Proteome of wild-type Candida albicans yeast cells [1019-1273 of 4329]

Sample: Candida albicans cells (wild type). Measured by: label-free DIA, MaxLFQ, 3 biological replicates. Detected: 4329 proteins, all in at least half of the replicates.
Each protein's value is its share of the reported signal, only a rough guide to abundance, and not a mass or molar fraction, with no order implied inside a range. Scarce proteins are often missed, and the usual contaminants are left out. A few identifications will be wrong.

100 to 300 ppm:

| Gene | Protein id | Name |
| --- | --- | --- |
| ARO7 | Q59TS4 | Chorismate mutase |
| CAALFM_C101490WA | Q5A8Z9 | Mitochondrial outer membrane protein OM14 C-terminal domain-containing protein |
| CAALFM_C102450CA | A0A1D8PCR9 | C2H2-type domain-containing protein |
| CAALFM_C202410WA | A0A1D8PGL1 | Endoplasmic reticulum transmembrane protein |
| CAALFM_C209830CA | A0A1D8PIL9 | Complex I-B15 |
| CAALFM_C400660WA | Q59SJ6 | Mitochondrial 37S ribosomal protein MRPS17 |
| CAALFM_C403400WA | A0A1D8PLS9 | NADH-ubiquinone oxidoreductase 9.5 kDa subunit |
| CAALFM_C403830WA | A0A1D8PLX4 | tRNA (Guanosine(18)-2'-O)-methyltransferase |
| CAALFM_C404820CA | Q5A693 | Mitochondrial 54S ribosomal protein YmL11 |
| CAALFM_C405010WA | A0A1D8PM77 | Ribosome assembly protein 4 |
| CAALFM_C406680CA | A0A1D8PMM2 | GYF domain-containing protein |
| CAALFM_C406850CA | A0A1D8PMP9 | Methionine aminopeptidase |
| CAALFM_C503140CA | A0A1D8PNM2 | Protein transport protein sec16 |
| CAALFM_C503410CA | Q59QT4 | Mitochondrial 54S ribosomal protein YmL20 |
| CAALFM_C700150WA | A0A1D8PQI4 | Ribulose-phosphate 3-epimerase |
| CAALFM_C700250CA | A0A1D8PQJ1 | RRM domain-containing protein |
| CAALFM_C703370CA | A0A1D8PRB4 | Maintenance of telomere capping protein 1 |
| CAALFM_C703590CA | Q59R29 | Ethionine resistance-conferring protein 1 |
| CAALFM_C703830CA | A0A1D8PRF3 | Uncharacterized protein |
| CAALFM_CR00230WA | A0A1D8PRM4 | Nucleoporin |
| CAALFM_CR00490WA | A0A1D8PRP6 | Large ribosomal subunit protein uL3m |
| CAALFM_CR02700WA | Q5A214 | Processing of GAS1 and ALP protein 2 |
| CDC11 | G1UB61 | Septin CDC11 |
| CSP37 | Q5A9D4 | Csp37p |
| CYB5 | A0A1D8PQP7 | Cyb5p |
| ERG26 | Q5A1B0 | Sterol-4-alpha-carboxylate 3-dehydrogenase ERG26, decarboxylating |
| GCD2 | Q5ADR6 | Translation initiation factor eIF2B subunit delta |
| GLT1 | A0A1D8PDU9 | Glutamate synthase [NADH] |
| LYS4 | Q5A644 | Homoaconitase, mitochondrial |
| MRPL19 | Q5AAS9 | Large ribosomal subunit protein uL11m |
| NMD3 | Q59PZ4 | 60S ribosomal export protein NMD3 |
| PRE2 | Q59Z65 | Proteasome subunit beta |
| RPN12 | Q59SD0 | Proteasome regulatory particle lid subunit |
| RPN5 | A0A1D8PP77 | Proteasome regulatory particle lid subunit |
| RRP6 | A0A1D8PDF4 | Exosome nuclease subunit |
| SEC18 | A0A1D8PFN6 | Vesicular-fusion protein SEC18 |
| SEC65 | Q5A9A9 | Signal recognition particle SEC65 subunit |
| SIR2 | O59923 | NAD-dependent histone deacetylase SIR2 |
| SLK19 | Q5ADT0 |  |
| SLP2 | A0A1D8PIA6 | Slp2p |
| SPT6 | Q3MNT0 | Transcription elongation factor SPT6 |
| UME1 | A0A1D8PRH3 | Ume1p |
| YCF1 | A0A1D8PR42 | ATP-binding cassette glutathione S-conjugate transporter |
| YKT6 | Q5AI79 | Synaptobrevin homolog YKT6 |
| YPT52 | A0A1D8PFT9 | Rab family GTPase |

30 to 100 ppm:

| Gene | Accession | Description |
| --- | --- | --- |
| ACF2 | A0A1D8PPP4 | Glucan endo-1,3-beta-D-glucosidase 1 |
| AIP5 | A0A1D8PPH3 | Uncharacterized protein |
| ALT1 | A0A1D8PJP4 | Glutamate pyruvate transaminase |
| APM1 | Q5AJY4 | Apm1p |
| ARC35 | Q5AA47 | Arp2/3 complex 34 kDa subunit |
| ARP2 | A0A1D8PTX1 | Actin-related protein 2 |
| ARP9 | Q5A9X7 | Arp9p |
| ATG27 | Q5A5S7 | Autophagy-related protein 27 |
| BDF1 | Q5A4W8 | Bromodomain-containing factor 1 |
| BGL2 | Q5AMT2 | Glucan 1,3-beta-glucosidase BGL2 |
| BNA5 | Q59QC4 | Kynureninase |
| BRE1 | Q5A4X0 | E3 ubiquitin-protein ligase BRE1 |
| CAALFM_C101470WA | A0A1D8PCH2 | mRNA-binding protein |
| CAALFM_C103240WA | A0A1D8PD02 | Secondary thiamine-phosphate synthase enzyme |
| CAALFM_C103440CA | Q5AI07 | Aldehyde dehydrogenase domain-containing protein |
| CAALFM_C103600WA | Q5AHZ2 | Dolichyl-diphosphooligosaccharide--protein glycosyltransferase subunit delta |
| CAALFM_C105660CA | A0A1D8PDK7 | Uncharacterized protein |
| CAALFM_C106540CA | A0A1D8PDW1 | Exosome non-catalytic core subunit |
| CAALFM_C107690CA | A0A1D8PE78 | Importin-alpha export receptor |
| CAALFM_C109710CA | Q5APD0 | U three protein 7 |
| CAALFM_C110690WA | Q59WE9 | AB hydrolase-1 domain-containing protein |
| CAALFM_C110880WA | A0A1D8PF14 | SnoRNA-binding rRNA-processing protein |
| CAALFM_C113260WA | A0A1D8PFM9 | peptidylprolyl isomerase |
| CAALFM_C113720WA | Q5AKW8 | DUF4110 domain-containing protein |
| CAALFM_C202120WA | Q5ALP7 | Mitochondrial transcription factor 1 |
| CAALFM_C202720WA | A0A1D8PGN9 | Importin N-terminal domain-containing protein |
| CAALFM_C204490WA | A0A1D8PH93 | DUF1014-domain-containing protein |
| CAALFM_C205270WA | A0A1D8PHD1 | Importin N-terminal domain-containing protein |
| CAALFM_C205300CA | A0A1D8PHE0 | Mitochondrial 37S ribosomal protein MRPS35 |
| CAALFM_C207800WA | Q5A2K4 | Cytochrome B pre-mRNA-processing protein 6 |
| CAALFM_C208020CA | Q5A2T4 | EF-hand domain-containing protein |
| CAALFM_C209040WA | A0A1D8PIF1 | SAP domain-containing protein |
| CAALFM_C210460CA | Q5A5S8 | Methylenetetrahydrofolate reductase (NAD(P)H) |
| CAALFM_C301150CA | A0A1D8PJ61 | Actin patches distal protein 1 |
| CAALFM_C301850WA | A0A1D8PJB1 | Mitochondrial 37S ribosomal protein MRP1 |
| CAALFM_C305760WA | A0A1D8PKB0 | Phosphopantothenate--cysteine ligase |
| CAALFM_C306440WA | A0A1D8PKH4 | FG-nucleoporin |
| CAALFM_C306760WA | A0A1D8PKJ8 | Ribosomal RNA-processing protein 1 |
| CAALFM_C307030CA | Q5ADP4 | RING-CH-type domain-containing protein |
| CAALFM_C307700WA | Q5ADX4 | Serine hydrolase |
| CAALFM_C400420CA | A0A1D8PL12 | MHD domain-containing protein |
| CAALFM_C401660WA | A0A1D8PLF7 | Nucleoporin Nup120/160 beta-propeller domain-containing protein |
| CAALFM_C402260CA | Q5AMT3 | Methyltransferase |
| CAALFM_C403410WA | A0A1D8PLT6 | Mitochondrial 54S ribosomal protein YmL22 |
| CAALFM_C403850WA | A0A1D8PLY0 | FG-nucleoporin |
| CAALFM_C404330CA | A0A1D8PM15 | WW domain-containing protein |
| CAALFM_C404870CA | A0A1D8PM60 | mRNA decay factor PAT1 domain-containing protein |
| CAALFM_C405260WA | A0A1D8PMB2 | Elongator subunit |
| CAALFM_C405860WA | Q5A435 | Prefoldin subunit 4 |
| CAALFM_C500130CA | A0A1D8PMU5 | Large ribosomal subunit protein uL14m |
| CAALFM_C500260WA | Q5A4X7 | Ribose-phosphate pyrophosphokinase 1 |
| CAALFM_C501490CA | A0A1D8PN63 | ABC1 atypical kinase-like domain-containing protein |
| CAALFM_C503920CA | Q59MK3 | rRNA-processing protein |
| CAALFM_C504470CA | Q5AK88 | RRM domain-containing protein |
| CAALFM_C504550WA | A0A1D8PNZ8 | ER membrane protein complex subunit 2 |
| CAALFM_C504610WA | A0A1D8PP07 | Uncharacterized protein |
| CAALFM_C504900CA | Q5AK43 | Ribosome-interacting GTPase 2 |
| CAALFM_C504910WA | Q5AK42 | rRNA-processing protein EFG1 |
| CAALFM_C505340WA | A0A1D8PP79 | Uncharacterized protein |
| CAALFM_C505350WA | A0A1D8PP73 | DNA primase |
| CAALFM_C601420CA | Q5A4J9 | Probable NADPH dehydrogenase |
| CAALFM_C602230WA | Q59S77 | GTPase |
| CAALFM_C602470WA | A0A1D8PPX2 | Signal recognition particle subunit SRP72 |
| CAALFM_C602560WA | A0A1D8PPX6 | Gfo/Idh/MocA-like oxidoreductase N-terminal domain-containing protein |
| CAALFM_C603320WA | A0A1D8PQ54 | Antisense-enhancing sequence 1 |
| CAALFM_C604180WA | A0A1D8PQC4 | Aminopeptidase |
| CAALFM_C604280WA | A0A1D8PQD4 | Ubiquitin-conjugating enzyme E2 1 |
| CAALFM_C700350CA | A0A1D8PQJ8 | Uncharacterized protein |
| CAALFM_C700490CA | A0A1D8PQL1 | Alpha N-terminal protein methyltransferase 1 |
| CAALFM_C701020CA | A0A1D8PQR2 | Mitochondrial 37S ribosomal protein MRPS16 |
| CAALFM_C703050WA | G1UB68 | Very-long-chain (3R)-3-hydroxyacyl-CoA dehydratase |
| CAALFM_C703350CA | A0A1D8PRB0 | 2-dehydropantolactone reductase |
| CAALFM_CR03950WA | Q5A6S7 | Ribosome-recycling factor, mitochondrial |
| CAALFM_CR04140WA | Q5A6Q6 | Small ribosomal subunit protein uS4m |
| CAALFM_CR05970CA | Q5A283 | Bifunctional AAA family ATPase chaperone/translocase |
| CAALFM_CR09010CA | A0A1D8PTV7 | Cystathionine beta-lyase |
| CAALFM_CR09110CA | A0A1D8PTX6 | NADH-cytochrome b5 reductase |
| CAALFM_CR09310WA | A0A1D8PTX3 | Protein-lysine N-methyltransferase |
| CAALFM_CR10280WA | A0A1D8PU62 | Cytochrome c oxidase assembly factor 6 |
| CAALFM_CR10400WA | A0A1D8PU80 | Peptide alpha-N-acetyltransferase complex A subunit |
| CCJ1 | Q5A1E4 | J domain-containing protein |
| CDC37 | Q8X1E6 | Hsp90 co-chaperone Cdc37 |
| CDC46 | Q59P49 | DNA replication licensing factor MCM5 |
| CDC73 | A0A1D8PCW7 | Cdc73p |
| CMK2 | Q59XV1 | calcium/calmodulin-dependent protein kinase |
| CNS1 | Q5ABB8 | HSP70/90 family co-chaperone |
| COI1 | Q5A799 | Coi1p |
| COX11 | Q59PA0 | Cox11p |
| CTR9 | A0A1D8PQM5 | RNA polymerase-associated protein CTR9 |
| DBP10 | Q5ANB2 | ATP-dependent RNA helicase DBP10 |
| DIP5 | A0A1D8PCR4 | Dip5p |
| DQD1 | Q59Z17 | Catabolic 3-dehydroquinase |
| DUT1 | P0CY19 | Deoxyuridine 5'-triphosphate nucleotidohydrolase |
| ECS2 | A0A1D8PHE5 | Cytochrome b5 heme-binding domain-containing protein |
| EFM7 | Q5A013 | Protein N-terminal and lysine N-methyltransferase EFM7 |
| EMP46 | A0A1D8PTF1 | Emp46p |
| ENT2 | A0A1D8PGB7 | Epsin |
| ERG2 | A0A1D8PCB9 | C-8 sterol isomerase ERG2 |
| ERG3 | Q59VG6 | Delta(7)-sterol 5(6)-desaturase ERG3 |
| ETR1 | A0A1D8PIW1 | enoyl-[acyl-carrier-protein] reductase |
| FAD3 | A0A1D8PFL5 | Fad3p |
| FUR1 | Q59QT3 | uracil phosphoribosyltransferase |
| FYV4 | Q5A8X7 | Small ribosomal subunit protein mS41 |
| GAP4 | Q59WB3 | S-adenosylmethionine permease GAP4 |
| GCD6 | P87163 | Translation initiation factor eIF2B subunit epsilon |
| GCF1 | Q59QB8 | Gcf1p |
| GCN3 | A0A1D8PQT4 | Translation initiation factor eIF2B subunit alpha |
| GCR3 | A0A1D8PEB4 | Nuclear cap-binding protein complex subunit 1 |
| GCS1 | A0A1D8PE63 | Glutamate--cysteine ligase |
| GDH2 | A0A1D8PI00 | NAD-specific glutamate dehydrogenase |
| GLE2 | A0A1D8PQE5 | RNA export factor |
| GLO3 | Q5A7M1 | ADP-ribosylation factor GTPase-activating protein |
| GNA1 | Q5AHF9 | Glucosamine 6-phosphate N-acetyltransferase |
| GSH2 | Q5A359 | Glutathione synthetase |
| HBR3 | Q59SR4 | 20S-pre-rRNA D-site endonuclease NOB1 |
| HFL1 | Q5AHY9 | DNA polymerase epsilon noncatalytic subunit |
| HGH1 | Q5AMR0 | Hgh1p |
| HIS4 | A0A1D8PKY7 | Histidine biosynthesis trifunctional protein |
| HYU1 | A0A1D8PGR6 | 5-oxoprolinase |
| IDP2 | A0A1D8PS79 | Isocitrate dehydrogenase [NADP] |
| IWS1 | Q5AAR0 | Transcription factor IWS1 |
| KTI12 | A0A1D8PSF5 | Kti12p |
| LAB5 | P0CH67 | Lipoyl synthase, mitochondrial |
| LEU1 | A0A1D8PRP8 | 3-isopropylmalate dehydratase |
| MCA1 | Q5ANA8 | Metacaspase-1 |
| MDJ1 | A0A1D8PNQ8 | DnaJ homolog 1, mitochondrial |
| MDN1 | A0A1D8PL61 | Midasin |
| MET15 | Q59US5 | Homocysteine/cysteine synthase |
| MEX67 | P84149 | mRNA export factor MEX67 |
| MNN26 | Q59R28 | Alpha-1,2-mannosyltransferase MNN26 |
| MNT2 | P46592 | Glycolipid 2-alpha-mannosyltransferase 2 |
| MRP2 | Q5AJZ7 | 37S ribosomal protein MRP2, mitochondrial |
| MRP21 | Q5A1Z1 | Mitochondrial 37S ribosomal protein MRP21 |
| MRPL33 | A0A1D8PJ23 | Large ribosomal subunit protein uL30m |
| MRPL36 | Q59YH5 | Mitochondrial 54S ribosomal protein YmL36 |
| MSS51 | A0A1D8PU44 | Mss51p |
| MTR10 | A0A1D8PNS3 | Mtr10p |
| MTR2 | A0A1D8PIR7 | Mtr2p |
| MUQ1 | A0A1D8PG14 | ethanolamine-phosphate cytidylyltransferase |
| NAT2 | A0A1D8PG06 | Nat2p |
| NEP1 | A0A1D8PF50 | Ribosomal RNA small subunit methyltransferase NEP1 |
| NIP7 | A0A1D8PPW6 | 60S ribosome subunit biogenesis protein NIP7 |
| NMA111 | A0A1D8PCD2 | Pro-apoptotic serine protease NMA111 |
| NOP10 | A0A1D8PTN4 | H/ACA ribonucleoprotein complex subunit NOP10 |
| NRI1 | Q5ALY5 | Uncharacterized protein |
| NSA1 | Q5A2T0 | Ribosome biogenesis protein NSA1 |
| NUM11 | A0A1D8PMG9 | PH domain-containing protein |
| NUO4 | Q5A785 | Uncharacterized protein |
| OLE1 | Q5A747 | Acyl-CoA desaturase |
| PAM17 | Q5AEM8 | Presequence translocated-associated motor subunit PAM17, mitochondrial |
| PIN3 | Q5ANE7 | Pin3p |
| PMC1 | Q5AJ65 | Calcium-transporting ATPase |
| PRE5 | A0A1D8PRH6 | Proteasome subunit alpha type |
| PRP5 | Q5ADL0 | Pre-mRNA-processing ATP-dependent RNA helicase PRP5 |
| PTR22 | Q59ST2 | Ptr22p |
| PUS4 | A0A1D8PN62 | tRNA pseudouridine(55) synthase |
| RAD23 | A0A1D8PGE3 | UV excision repair protein RAD23 |
| RCK2 | A0A1D8PI07 | non-specific serine/threonine protein kinase |
| REI1 | A0A1D8PDH5 | Rei1p |
| RET2 | A0A1D8PND9 | Coatomer subunit delta |
| REX2 | A0A1D8PGG3 | Rex2p |
| RFA2 | Q59Z33 | Rfa2p |
| RFC1 | A0A1D8PHI0 | Replication factor C subunit 1 |
| RFC4 | A0A1D8PU93 | Replication factor C subunit 4 |
| RIA1 | Q59WB7 | Ribosome assembly protein 1 |
| RIM2 | Q59TD1 | Mitochondrial thiamine pyrophosphate carrier 1 |
| RPB8 | Q59MZ8 | DNA-directed RNA polymerases I, II, and III subunit RPABC3 |
| RPN1 | A0A1D8PFL7 | 26S proteasome regulatory subunit RPN1 |
| RPN11 | A0A1D8PFZ8 | Proteasome regulatory particle lid subunit |
| RPN13 | A0A1D8PDB0 | Proteasome regulatory particle lid subunit |
| RPO21 | A0A1D8PUA6 | DNA-directed RNA polymerase subunit |
| RSP5 | Q59Y21 | E3 ubiquitin-protein ligase |
| SAM4 | A0A1D8PEB0 | S-adenosylmethionine-homocysteine S-methyltransferase |
| SAP190 | A0A1D8PR81 | Uncharacterized protein |
| SAP9 | Q59SU1 | Secreted aspartic protease 9 |
| SCH9 | Q5AHG6 | Serine/threonine-protein kinase SCH9 |
| SEC22 | A0A1D8PSL3 | Protein transport protein SEC22 |
| SEP7 | Q59VX8 | Septation protein 7 |
| SIL1 | Q5A360 | Nucleotide exchange factor SIL1 |
| SMC3 | A0A1D8PJK7 | Structural maintenance of chromosomes protein |
| SMT3 | Q59W54 | SUMO family protein |
| SNO1 | A0A1D8PCS7 | Pyridoxal 5'-phosphate synthase glutaminase subunit |
| SOD1 | A0A1D8PLJ3 | Superoxide dismutase [Cu-Zn] |
| SPT4 | Q5AK73 | Transcription elongation factor SPT4 |
| SRP40 | A0A1D8PSB9 | Srp40p |
| SRV2 | Q5A6P9 | Adenylyl cyclase-associated protein |
| STU2 | A0A1D8PTZ8 | TOG domain-containing protein |
| TIP120 | Q5ADW3 | Cullin-associated NEDD8-dissociated protein 1 |
| TOA2 | Q5AMM1 | Transcription initiation factor IIA subunit 2 |
| TOM1 | A0A1D8PGT3 | HECT-type E3 ubiquitin transferase |
| TPS1 | Q92410 | Alpha,alpha-trehalose-phosphate synthase [UDP-forming] |
| TPS2 | Q5AI14 | Trehalose-phosphatase |
| TRM5 | Q59TN1 | tRNA (guanine(37)-N(1))-methyltransferase |
| TRM6 | Q5A6Q4 | tRNA (adenine(58)-N(1))-methyltransferase non-catalytic subunit TRM6 |
| TRM9 | Q5A386 | tRNA (Carboxymethyluridine(34)-5-O)-methyltransferase |
| TSR2 | Q5AI56 | Tsr2p |
| UBC13 | Q5A513 | E2 ubiquitin-conjugating enzyme |
| URA9 | Q874I4 | Dihydroorotate dehydrogenase (quinone), mitochondrial |
| UTP18 | A0A1D8PRJ5 | Utp18p |
| UTP21 | A0A1D8PGP2 | rRNA-processing protein |
| UTP25 | Q59MU1 | U3 small nucleolar RNA-associated protein 25 |
| VIP1 | A0A1D8PMU9 | Inositol hexakisphosphate and diphosphoinositol-pentakisphosphate kinase |
| VMA5 | Q5A2U9 | V-type proton ATPase subunit C |
| VMA7 | A0A1D8PH17 | V-type proton ATPase subunit F |
| VMA8 | P87220 | V-type proton ATPase subunit D |
| VTC3 | A0A1D8PSJ6 | Vacuolar transporter chaperone |
| WH11 | A0A1D8PHF8 | Wh11p |
| WHI3 | A0A1D8PR24 | mRNA-binding protein |
| YHC1 | Q59P44 | U1 small nuclear ribonucleoprotein C |
| YME1 | A0A1D8PME0 | I-AAA protease |